Title: hslO 33 kDa chaperonin, Bacillus subtilis [P37565]

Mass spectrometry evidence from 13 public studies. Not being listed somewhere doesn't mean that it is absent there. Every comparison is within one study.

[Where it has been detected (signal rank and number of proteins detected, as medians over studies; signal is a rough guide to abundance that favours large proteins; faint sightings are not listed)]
  spores and germinating cells [rank 200 of 1500 (1 study)]
  cultured cells [rank 470 of 1600 (9 studies, middle half 430 to 520)]
  spores [rank 460 of 1500 (2 studies, 410 to 510)]
  pellicle biofilm [rank 660 of 2500 (1 study)]

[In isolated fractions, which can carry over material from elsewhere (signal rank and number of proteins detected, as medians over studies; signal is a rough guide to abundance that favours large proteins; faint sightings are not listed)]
  cultured cells, soluble fraction [rank 290 of 1700 (1 study)]

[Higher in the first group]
  ymcA deletion vs wild type, late exponential phase, in Bacillus subtilis 168 cells grown in LB: 1.5x (n=4)
  ymcA deletion vs (p)ppGpp0 parent, late exponential phase, in Bacillus subtilis 168 cells grown in LB: 1.5x (n=4)

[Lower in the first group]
  3% ethanol (60 min) vs untreated, in Bacillus subtilis PY79 wild-type cells: 1.6x (n=3)
  3% ethanol (60 min) vs untreated, in stressosome deletion strain, in Bacillus subtilis PY79 cells with clean deletion of rsbRA-rsbS and all other stressosome components: 1.6x (n=3)
  3% ethanol (60 min) vs untreated, in rsbRA/rsbS stop-codon strain, in Bacillus subtilis PY79 cells with stop codons in rsbRA and rsbS and deletion of other stressosome components: 1.7x (n=3)
  20 h vs 8 h of biofilm growth, in pellicle biofilm of Bacillus subtilis NCIB 3610: 2.8x (n=3)
  32 h vs 8 h of biofilm growth, in pellicle biofilm of Bacillus subtilis NCIB 3610: 2.4x (n=3)